== Plasma membrane-enriched proteome of the human neuroblastoma xenograft NB-EBc1 grown in mice (rows 1–435 of 4350) ==

NB-EBc1 is a human neuroblastoma line grown here as a subcutaneous xenograft in immunodeficient mice. A plasma membrane-enriched fraction was prepared from the tumours by sucrose-gradient ultracentrifugation and analysed by label-free mass spectrometry to survey candidate surface targets for immunotherapy.

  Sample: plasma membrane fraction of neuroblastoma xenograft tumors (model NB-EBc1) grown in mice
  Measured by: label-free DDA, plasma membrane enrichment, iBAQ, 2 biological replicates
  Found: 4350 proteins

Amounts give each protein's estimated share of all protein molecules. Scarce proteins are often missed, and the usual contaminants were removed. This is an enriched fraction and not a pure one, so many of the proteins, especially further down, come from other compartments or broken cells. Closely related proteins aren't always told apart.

TUBA1B [P68363]: 2.8%; ACTG1 [P63261]: 2.4%; H4C1 [P62805]: 2.4%; HSP90B1 [P14625]: 1.2%; TUBB4B [P68371]: 1.2%; HSPA5 [P11021]: 0.9%; H3C15 [Q71DI3]: 0.9%; GNB1 [P62873]: 0.89%; CFL1 [P23528]: 0.81%; PPIB [P23284]: 0.76%; RAB7A [P51149]: 0.75%; GNB2 [P62879]: 0.74%; H2BC21/H2BC3/H2BC17/… [Q16778]: 0.73%; HSP90AA1 [P07900]: 0.72%; PDIA3 [P30101]: 0.71%; GNAI2 [P04899]: 0.65%.
CALM3/CALM2/CALM1 [P0DP25]: 0.62%; CD9 [P21926]: 0.59%; BSG [P35613]: 0.5%; ATP1A3 [P13637]: 0.49%; GNAI3 [P08754]: 0.48%; RPLP2 [P05387]: 0.46%; PDIA6 [Q15084]: 0.44%; EEF1A1/EEF1A1P5 [P68104]: 0.44%; MARCKSL1 [P49006]: 0.44%; DBH [P09172]: 0.43%; HSPA8 [P11142]: 0.42%; GNG2 [P59768]: 0.42%; CALR [P27797]: 0.4%; CYB5R3 [P00387]: 0.4%; SCAMP3 [O14828]: 0.4%; RPS27A [P62979]: 0.4%.
YWHAE [P62258]: 0.39%; PPIA [P62937]: 0.39%; GNG5 [P63218]: 0.38%; CYB561 [P49447]: 0.36%; TUBB2B [Q9BVA1]: 0.36%; RPN1 [P04843]: 0.35%; HSP90AB1 [P08238]: 0.34%; LRRC59 [Q96AG4]: 0.34%; GNAO1 [P09471]: 0.33%; ATP1A1 [P05023]: 0.32%; HSD17B12 [Q53GQ0]: 0.32%; RAP1A [P62834]: 0.32%; ATP5F1B [P06576]: 0.32%; ATP2A2 [P16615]: 0.31%; NME1 [P15531]: 0.31%; MARCKS [P29966]: 0.31%.
GNG4 [P50150]: 0.31%; CALU [O43852]: 0.31%; GAPDH [P04406]: 0.3%; TMSB4X [P62328]: 0.3%; RAB14 [P61106]: 0.3%; RAB11B [Q15907]: 0.29%; THY1 [P04216]: 0.29%; RPN2 [P04844]: 0.28%; PKM [P14618]: 0.28%; P4HB [P07237]: 0.28%; PHB1 [P35232]: 0.28%; CHGA [P10645]: 0.27%; H1-2 [P16403]: 0.27%; CD81 [P60033]: 0.27%; ANXA2 [P07355]: 0.27%; GANAB [Q14697]: 0.27%.
PFN1 [P07737]: 0.27%; LDHB [P07195]: 0.26%; SPCS1 [Q9Y6A9]: 0.26%; TUBB [P07437]: 0.26%; PTMA [P06454]: 0.26%; TUBB8 [Q3ZCM7]: 0.26%; BCAP31 [P51572]: 0.26%; PRKCSH [P14314]: 0.26%; RAB5C [P51148]: 0.25%; RPL18 [Q07020]: 0.25%; ATP1B3 [P54709]: 0.25%; GAP43 [P17677]: 0.24%; CTNNB1 [P35222]: 0.24%; YWHAZ [P63104]: 0.24%; RPL12 [P30050]: 0.24%; RAN [P62826]: 0.24%.
RHOA [P61586]: 0.24%; ATP5F1A [P25705]: 0.24%; RPLP0/RPLP0P6 [P05388]: 0.24%; CANX [P27824]: 0.23%; VAMP3 [Q15836]: 0.23%; RAB2A [P61019]: 0.23%; CTNNA1 [P35221]: 0.23%; RAC1 [P63000]: 0.22%; SSR4 [P51571]: 0.22%; VDAC1 [P21796]: 0.21%; PHB2 [Q99623]: 0.21%; MANF [P55145]: 0.21%; SLC25A6 [P12236]: 0.21%; FLOT2 [Q14254]: 0.21%; DAD1 [P61803]: 0.21%; CYB5B [O43169]: 0.2%.
RPL14 [P50914]: 0.2%; RPL7A [P62424]: 0.2%; PRDX1 [Q06830]: 0.2%; GNG12 [Q9UBI6]: 0.2%; RPL10A [P62906]: 0.2%; STXBP1 [P61764]: 0.19%; MCFD2 [Q8NI22]: 0.19%; RAP1B/RAP1BL [P61224]: 0.19%; RALA [P11233]: 0.19%; TMED2 [Q15363]: 0.19%; SLC16A1 [P53985]: 0.19%; NCAM1 [P13591]: 0.19%; SLC2A1 [P11166]: 0.19%; RPL27 [P61353]: 0.19%; RPL13 [P26373]: 0.18%; GNG3 [P63215]: 0.18%.
RPL30 [P62888]: 0.18%; FLOT1 [O75955]: 0.18%; RAB35 [Q15286]: 0.18%; RCN1 [Q15293]: 0.18%; PGRMC1 [O00264]: 0.18%; ENO1 [P06733]: 0.18%; SLC25A3 [Q00325]: 0.18%; CD47 [Q08722]: 0.18%; TMED4 [Q7Z7H5]: 0.17%; LAMTOR5 [O43504]: 0.17%; ALDOA [P04075]: 0.17%; CYB5A [P00167]: 0.17%; ATP5PF [P18859]: 0.17%; COX7A2 [P14406]: 0.17%; ITGB1 [P05556]: 0.16%; STX1A [Q16623]: 0.16%.
H2BC14/H2BC15/H2BC9/… [Q99879]: 0.16%; RTN4 [Q9NQC3]: 0.16%; H1-5 [P16401]: 0.16%; ATP2B1 [P20020]: 0.16%; TM9SF2 [Q99805]: 0.16%; ATP1B1 [P05026]: 0.15%; SUMO2/SUMO4 [P61956]: 0.15%; RHOG [P84095]: 0.15%; FXYD6 [Q9H0Q3]: 0.15%; RPL4 [P36578]: 0.15%; YWHAQ [P27348]: 0.15%; HSPB1 [P04792]: 0.15%; M6PR [P20645]: 0.15%; MYL12B [O14950]: 0.15%; RPL19 [P84098]: 0.15%; PDIA4 [P13667]: 0.15%.
STX7 [O15400]: 0.14%; RCN2 [Q14257]: 0.14%; VAPA [Q9P0L0]: 0.14%; H2AC20/H2AC18 [Q16777]: 0.14%; L1CAM [P32004]: 0.14%; LAMTOR1 [Q6IAA8]: 0.14%; CHGB [P05060]: 0.14%; LMAN1 [P49257]: 0.14%; ANXA6 [P08133]: 0.14%; RAB6A [P20340]: 0.14%; YWHAG [P61981]: 0.14%; RPL36 [Q9Y3U8]: 0.14%; MYADM [Q96S97]: 0.14%; ARHGDIA [P52565]: 0.14%; SEC22B [O75396]: 0.14%; HYOU1 [Q9Y4L1]: 0.14%.
CD59 [P13987]: 0.14%; DPM3 [Q9P2X0]: 0.14%; LDHA [P00338]: 0.13%; RAB1A [P62820]: 0.13%; RPL23A [P62750]: 0.13%; VAPB [O95292]: 0.13%; SERPINH1 [P50454]: 0.13%; CHCHD2/CHCHD2P9 [Q9Y6H1]: 0.13%; CKAP4 [Q07065]: 0.13%; RPL27A [P46776]: 0.13%; EIF4A1 [P60842]: 0.13%; TP53I11 [O14683]: 0.12%; RPL18A [Q02543]: 0.12%; HMGB1/HMGB1P1 [P09429]: 0.12%; ATP5F1D [P30049]: 0.12%; SET [Q01105]: 0.12%.
DNAJB11 [Q9UBS4]: 0.12%; CNPY2 [Q9Y2B0]: 0.12%; ARL8B [Q9NVJ2]: 0.12%; SCAMP1 [O15126]: 0.12%; ERP29 [P30040]: 0.12%; PGK1 [P00558]: 0.12%; SLC31A1 [O15431]: 0.12%; SNAP25 [P60880]: 0.12%; RPL5 [P46777]: 0.12%; MGST3 [O14880]: 0.12%; VCP [P55072]: 0.12%; HRAS [P01112]: 0.12%; VSNL1 [P62760]: 0.12%; RPS6 [P62753]: 0.11%; SSR3 [Q9UNL2]: 0.11%; GNAQ [P50148]: 0.11%.
RPL3 [P39023]: 0.11%; RPS8 [P62241]: 0.11%; RPL17 [P18621]: 0.11%; ACTC1 [P68032]: 0.11%; RANBP1 [P43487]: 0.11%; ATP5ME [P56385]: 0.11%; ATP5MK [Q96IX5]: 0.11%; UBE2N/UBE2NL [P61088]: 0.11%; BET1 [O15155]: 0.11%; TFRC [P02786]: 0.11%; TOMM22 [Q9NS69]: 0.11%; TMED10 [P49755]: 0.11%; RPL10 [P27635]: 0.11%; SLC1A5 [Q15758]: 0.11%; ARF1 [P84077]: 0.11%; TMED9 [Q9BVK6]: 0.1%.
CTNND1 [O60716]: 0.1%; CLTC [Q00610]: 0.1%; UCHL1 [P09936]: 0.1%; NAP1L1 [P55209]: 0.1%; DDOST [P39656]: 0.1%; SEC61B [P60468]: 0.1%; RAB10 [P61026]: 0.1%; GNB4 [Q9HAV0]: 0.1%; DPYSL2 [Q16555]: 0.1%; MXRA7 [P84157]: 0.1%; RPL23 [P62829]: 0.1%; CCT2 [P78371]: 0.1%; HNRNPK [P61978]: 0.099%; ARF4 [P18085]: 0.099%; RPL29 [P47914]: 0.098%; APMAP [Q9HDC9]: 0.098%.
TMX1 [Q9H3N1]: 0.098%; RPL6 [Q02878]: 0.098%; CDH2 [P19022]: 0.098%; PRDX2 [P32119]: 0.098%; DNAJC5 [Q9H3Z4]: 0.097%; PTRH2 [Q9Y3E5]: 0.097%; EMD [P50402]: 0.097%; LYN [P07948]: 0.096%; RPL8 [P62917]: 0.096%; TUBB3 [Q13509]: 0.095%; SACM1L [Q9NTJ5]: 0.095%; VDAC2 [P45880]: 0.095%; UQCRH [P07919]: 0.095%; TECR [Q9NZ01]: 0.095%; CKB [P12277]: 0.094%; NAPA [P54920]: 0.094%.
TMED7 [Q9Y3B3]: 0.094%; TUBA1C [Q9BQE3]: 0.093%; EBP [Q15125]: 0.093%; YWHAB [P31946]: 0.092%; RPL11 [P62913]: 0.091%; RPL13A [P40429]: 0.09%; IER3IP1 [Q9Y5U9]: 0.09%; TMSB10 [P63313]: 0.09%; H2AX/H2AC1 [P16104]: 0.089%; ARL6IP1 [Q15041]: 0.089%; MYH10 [P35580]: 0.089%; SPTAN1 [Q13813]: 0.088%; SLC25A13 [Q9UJS0]: 0.088%; RPL7 [P18124]: 0.088%; UQCRC2 [P22695]: 0.087%; SPCS2 [Q15005]: 0.086%.
ATP5PO [P48047]: 0.086%; SRPRB [Q9Y5M8]: 0.086%; LGALS1 [P09382]: 0.086%; TOMM70 [O94826]: 0.086%; RPL15 [P61313]: 0.085%; CD200 [P41217]: 0.084%; DPM1 [O60762]: 0.083%; AHSA1 [O95433]: 0.083%; RAP2C [Q9Y3L5]: 0.083%; RPL9 [P32969]: 0.083%; NDUFA5 [Q16718]: 0.083%; EEF2 [P13639]: 0.082%; HSPD1 [P10809]: 0.082%; COX17 [Q14061]: 0.082%; SLC25A5 [P05141]: 0.082%; CISD2 [Q8N5K1]: 0.081%.
RPL21 [P46778]: 0.081%; KTN1 [Q86UP2]: 0.081%; TMEM43 [Q9BTV4]: 0.081%; LMAN2 [Q12907]: 0.08%; GSTP1 [P09211]: 0.08%; RPL35A [P18077]: 0.08%; VGF [O15240]: 0.08%; GNG10 [P50151]: 0.079%; TPM4 [P67936]: 0.079%; LAMTOR3 [Q9UHA4]: 0.079%; MYL6 [P60660]: 0.078%; S100A10 [P60903]: 0.078%; UQCRC1 [P31930]: 0.078%; RFTN1 [Q14699]: 0.078%; COX4I1 [P13073]: 0.077%; EPB41L3 [Q9Y2J2]: 0.077%.
RPL35 [P42766]: 0.077%, found in 1 of 2; SCAMP2 [O15127]: 0.076%; GNA13 [Q14344]: 0.076%; IMMT [Q16891]: 0.075%; CAV1 [Q03135]: 0.075%; ATP6V1B2 [P21281]: 0.074%; RPL28 [P46779]: 0.073%; PGRMC2 [O15173]: 0.072%; TXNDC12 [O95881]: 0.071%; MLEC [Q14165]: 0.07%; TMEM63B [Q5T3F8]: 0.07%; TAGLN2 [P37802]: 0.07%; SPTBN1 [Q01082]: 0.07%; EPB41 [P11171]: 0.07%; SEPTIN2 [Q15019]: 0.07%; CD99 [P14209]: 0.069%.
MT-ATP6 [P00846]: 0.069%; CNTFR [P26992]: 0.069%; RPS14 [P62263]: 0.069%; VDAC3 [Q9Y277]: 0.069%; STMN1 [P16949]: 0.069%; TPM3 [P06753]: 0.069%; TOMM40 [O96008]: 0.068%; COX5B [P10606]: 0.068%; DYNLL2 [Q96FJ2]: 0.067%; RPL36A [P83881]: 0.067%; ESYT1 [Q9BSJ8]: 0.066%; SLC39A14 [Q15043]: 0.066%; SLC16A3 [O15427]: 0.066%; CCT3 [P49368]: 0.066%; H1-0 [P07305]: 0.066%; RPL24 [P83731]: 0.066%.
VAMP2 [P63027]: 0.066%; SEC61G [P60059]: 0.066%; GFRA2 [O00451]: 0.066%; CYCS [P99999]: 0.066%; PTPN1 [P18031]: 0.066%; YKT6 [O15498]: 0.066%; HACD3 [Q9P035]: 0.065%; FABP5 [Q01469]: 0.065%; SDCBP [O00560]: 0.065%; MDH2 [P40926]: 0.065%; RPL22 [P35268]: 0.064%; RPL31 [P62899]: 0.064%; HINT1 [P49773]: 0.064%; COMT [P21964]: 0.064%; ATP5PD [O75947]: 0.063%; OCC1 [Q8TAD7]: 0.063%.
HSPA6/HSPA7 [P17066]: 0.063%; RPS28 [P62857]: 0.063%; CHMP4B [Q9H444]: 0.063%; LAMP1 [P11279]: 0.063%; YBX1 [P67809]: 0.062%; RACK1 [P63244]: 0.062%; RPS27 [P42677]: 0.062%; ATP6V1G1 [O75348]: 0.062%; TMED5 [Q9Y3A6]: 0.062%; PRDX6 [P30041]: 0.062%; DIABLO [Q9NR28]: 0.062%; DNAJA1 [P31689]: 0.062%; CDC42 [P60953]: 0.061%; GNAI1 [P63096]: 0.061%; SYNJ2BP [P57105]: 0.061%; NUCB1 [Q02818]: 0.061%.
ATP6V1E1 [P36543]: 0.061%; ANP32A [P39687]: 0.061%; CCT8 [P50990]: 0.061%; RTN1 [Q16799]: 0.06%; ROMO1 [P60602]: 0.06%; UQCRB [P14927]: 0.06%; GDAP1 [Q8TB36]: 0.06%; MTCH2 [Q9Y6C9]: 0.06%; APH1A [Q96BI3]: 0.06%; FADS2 [O95864]: 0.059%; SVIP [Q8NHG7]: 0.059%; STOML2 [Q9UJZ1]: 0.059%; RALB [P11234]: 0.059%; RAB18 [Q9NP72]: 0.058%; SPCS3 [P61009]: 0.058%; RPL32 [P62910]: 0.058%.
FSCN1 [Q16658]: 0.058%; CACYBP [Q9HB71]: 0.058%; RPS26/RPS26P11 [P62854]: 0.058%; STX12 [Q86Y82]: 0.057%; RAB21 [Q9UL25]: 0.057%; MYH9 [P35579]: 0.057%; TIMM13 [Q9Y5L4]: 0.057%; HM13 [Q8TCT9]: 0.057%; ATP5PB [P24539]: 0.057%; UQCR10 [Q9UDW1]: 0.057%; NSF [P46459]: 0.056%; DBN1 [Q16643]: 0.056%; CYP51A1 [Q16850]: 0.056%; YWHAH [Q04917]: 0.056%; RPS3 [P23396]: 0.056%; GPC2 [Q8N158]: 0.056%.
RPSA [P08865]: 0.055%; PRDX4 [Q13162]: 0.055%; MSN [P26038]: 0.055%; MYO1B [O43795]: 0.054%; SLC7A5 [Q01650]: 0.054%; TM9SF4 [Q92544]: 0.054%; ATP5F1C [P36542]: 0.054%; PTMS [P20962]: 0.054%; FIS1 [Q9Y3D6]: 0.054%; PSMA5 [P28066]: 0.054%; SEC61A1 [P61619]: 0.053%; ATP5MF [P56134]: 0.053%; TCP1 [P17987]: 0.053%; PCBP2 [Q15366]: 0.053%; PEBP1 [P30086]: 0.052%; ATL1 [Q8WXF7]: 0.052%.
RPL38 [P63173]: 0.052%; RBP1 [P09455]: 0.051%; RER1 [O15258]: 0.051%; COX6B1 [P14854]: 0.051%; HMGB2 [P26583]: 0.051%; LIN7A [O14910]: 0.051%; DCAKD [Q8WVC6]: 0.051%; EIF5A/EIF5AL1 [P63241]: 0.051%; BASP1 [P80723]: 0.05%; PPP2R1A [P30153]: 0.049%; SSR1 [P43307]: 0.049%; MGST1 [P10620]: 0.049%; STX4 [Q12846]: 0.049%; UFM1 [P61960]: 0.049%; ATP6V1A [P38606]: 0.049%; TMEM33 [P57088]: 0.049%.
CCDC47 [Q96A33]: 0.048%; CHCHD3 [Q9NX63]: 0.048%; BOLA2 [Q9H3K6]: 0.048%; STX2 [P32856]: 0.048%; GNA11 [P29992]: 0.048%; MYL6B [P14649]: 0.048%; RPS20 [P60866]: 0.048%; SLC38A2 [Q96QD8]: 0.048%; PGAM1 [P18669]: 0.048%; NENF [Q9UMX5]: 0.048%; STX16 [O14662]: 0.048%; JAGN1 [Q8N5M9]: 0.047%; RAB5A [P20339]: 0.047%; ITGA6 [P23229]: 0.047%; NAP1L4 [Q99733]: 0.047%; ARHGAP36 [Q6ZRI8]: 0.047%.
MDK [P21741]: 0.047%; VIM [P08670]: 0.047%; SLC3A2 [P08195]: 0.047%.

Dopamine beta-hydroxylase and the chromaffin-granule cytochrome b561 (CYB561) rank high, reflecting the catecholamine-producing, adrenergic nature of the tumour. Tetraspanin CD9, basigin and the Na+/K+-ATPase alpha subunits represent the cell surface, while ER chaperones show the fraction is not pure. Host mouse tissue and blood contribute, and the human-only search can assign conserved mouse proteins to human.